Equus caballus ARL8B, ADP-ribosylation factor-like 8B

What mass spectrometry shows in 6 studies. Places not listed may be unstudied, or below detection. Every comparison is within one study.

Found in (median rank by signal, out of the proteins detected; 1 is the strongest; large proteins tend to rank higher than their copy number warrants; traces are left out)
- superficial digital flexor tendon	#1000 of 4600 (1 study)
- deep digital flexor tendon	#960 of 3900 (1 study)
- myofibroblasts	#980 of 3200 (1 study)
- common digital extensor tendon	#1100 of 3800 (1 study)
- endometrium	#780 of 2000 (1 study)
- right atrium	#1300 of 3900 (2 studies, 1200 to 1400)
- left atrium	#1300 of 3800 (2 studies, 1300 to 1400)
- right ventricle	#1500 of 4600 (1 study)
- articular cartilage	#1300 of 3000 (1 study)
- left ventricle	#1500 of 3600 (2 studies, 1400 to 1600)